Title: Zymomonas mobilis ZMO1701 (Outer membrane lipoprotein carrier protein LolA)

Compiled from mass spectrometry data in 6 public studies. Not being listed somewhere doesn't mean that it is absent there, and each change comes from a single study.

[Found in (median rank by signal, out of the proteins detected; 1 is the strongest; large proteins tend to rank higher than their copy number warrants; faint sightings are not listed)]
cultured cells	rank 810 of 1600 (5 studies, 550 to 1100)

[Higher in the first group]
cellobiose-adapted growth vs glucose growth, in cell pellets of Zymomonas mobilis ZM4 expressing Caulobacter crescentus glycosyl hydrolase GH3: 2.3× (n=3)
0.15 M isobutanol vs untreated minimal medium, in Zymomonas mobilis ZM4 cultures grown anaerobically: 1.9× (n=4)

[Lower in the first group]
sucrose-adapted growth vs glucose growth, in extracellular fraction (culture supernatant) of Zymomonas mobilis ZM4 expressing Caulobacter crescentus glycosyl hydrolase GH3: 2.3× (n=3)
50% hydrolysate vs minimal medium, in Zymomonas mobilis ZM4 cultures grown anaerobically: 2× (n=3)
100% hydrolysate vs minimal medium, in Zymomonas mobilis ZM4 cultures grown anaerobically: 2× (n=3)